Pseudomonas aeruginosa PA4022 (Probable aldehyde dehydrogenase)

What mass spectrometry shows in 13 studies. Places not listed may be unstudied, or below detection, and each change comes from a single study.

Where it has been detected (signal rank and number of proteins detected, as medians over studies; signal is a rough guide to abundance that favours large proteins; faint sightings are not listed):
cultured cells; no. 260 of 2800 (9 studies, middle half 240 to 340)
intracellular in epithelial cells (Pseudomonas aeruginosa with Homo sapiens); no. 970 of 4200 (1 study)
cultured cells (Pseudomonas aeruginosa with Pseudomonas phage WCHPA-P1); no. 920 of 3400 (1 study)
cultured cells (Pseudomonas aeruginosa with Pseudomonas phage phiKZ); no. 1100 of 3000 (2 studies, 1000 to 1300)

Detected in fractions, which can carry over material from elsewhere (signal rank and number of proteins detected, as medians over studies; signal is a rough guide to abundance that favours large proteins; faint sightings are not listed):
cultured cells, extracellular vesicles; no. 290 of 1200 (1 study)

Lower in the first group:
oxaborole-resistant mutant 10 vs wild type — Pseudomonas aeruginosa cultured in LB medium to early stationary phase — 2x (n=4)
oxaborole-resistant mutant 11 vs wild type — Pseudomonas aeruginosa cultured in LB medium to early stationary phase — 1.6x (n=4)

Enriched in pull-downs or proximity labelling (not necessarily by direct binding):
heme probe IW02 vs DMSO — probe-labelled, biotin-enriched proteins from Pseudomonas aeruginosa PAO1 cells — 2x (n=4)